**Extracellular vesicle proteins of Paracoccidioides brasiliensis yeasts recovered after 8 weeks in mouse granulomas versus the pre-infection strain**

Paracoccidioides brasiliensis causes paracoccidioidomycosis, a chronic granulomatous fungal infection, and passage through an animal host is known to restore the virulence of laboratory-maintained strains. C57BL/6 mice were infected with Pb18 yeasts, and after 8 weeks the fungus was recovered from granulomatous lesions, pooled within each infection and re-grown in rich medium. Its extracellular vesicles were compared with those of the same strain maintained in culture before infection.

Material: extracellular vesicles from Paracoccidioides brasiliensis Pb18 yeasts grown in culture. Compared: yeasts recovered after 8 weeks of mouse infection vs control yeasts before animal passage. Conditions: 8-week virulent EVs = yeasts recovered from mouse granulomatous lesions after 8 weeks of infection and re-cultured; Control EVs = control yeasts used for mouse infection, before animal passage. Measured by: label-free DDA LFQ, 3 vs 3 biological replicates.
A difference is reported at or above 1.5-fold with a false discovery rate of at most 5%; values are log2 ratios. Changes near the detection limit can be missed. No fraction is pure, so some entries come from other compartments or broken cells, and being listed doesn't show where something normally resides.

Of 604 proteins compared, 3 were higher and none lower in “8-week virulent EVs” than in “Control EVs”.

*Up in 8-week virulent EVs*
PADG_02485 (CMGC/CK2 protein kinase) [C1G5N0]: +2.2, q=0.03; PADG_03526 (M protein repeat protein) [C1G8E0]: +1.8, q=0.04; PADG_03059 (Alpha-galactosidase) [C1G7A4]: +1.8, q=0.05.

Three proteins pass the test, all higher after animal passage: the catalytic subunit of casein kinase II, an alpha-galactosidase and an M protein repeat protein. Because both fungi were grown in culture before vesicle isolation, the differences reflect changes that persist after passage through the host rather than the fungus as it exists inside the lesion.